## Gallus gallus SMPD4 – Sphingomyelin phosphodiesterase 4 [E1BQB7]

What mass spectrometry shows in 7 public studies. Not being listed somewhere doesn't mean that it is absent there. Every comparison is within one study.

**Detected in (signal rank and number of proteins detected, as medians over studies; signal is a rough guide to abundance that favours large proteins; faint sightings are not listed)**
midbrain: #1500 of 5800 (1 study)
DT40 cells: #1800 of 5100 (2 studies, 1100 to 2400)
chondrogenic micromass culture: #2200 of 5900 (1 study)
liver: #3700 of 5300 (1 study)
bursa of Fabricius (Gallus gallus with Reticuloendotheliosis virus): #3800 of 5600 (1 study)

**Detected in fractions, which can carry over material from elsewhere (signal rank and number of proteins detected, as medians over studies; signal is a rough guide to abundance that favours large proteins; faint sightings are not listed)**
DT40 cells, chromatin: #1200 of 5700 (1 study)

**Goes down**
day 15 vs day 1 of chondrogenic culture — chondrogenic micromass cultures from chicken embryonic limb bud chondroprogenitor cells — 1.7-fold (n=3)
day 6 vs day 1 of chondrogenic culture — chondrogenic micromass cultures from chicken embryonic limb bud chondroprogenitor cells — 1.6-fold (n=3)

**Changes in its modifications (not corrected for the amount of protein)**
S354 phosphorylation (A0A1D5NX09): diapause (cold storage at 16 °C for about a week) vs fresh — chicken embryos (blastoderm) — 1.7-fold lower (n=3)
S354 phosphorylation (A0A1D5NX09): 4 h incubation at 37.8 °C vs diapause — chicken embryos (blastoderm) — 2.8-fold higher (n=3)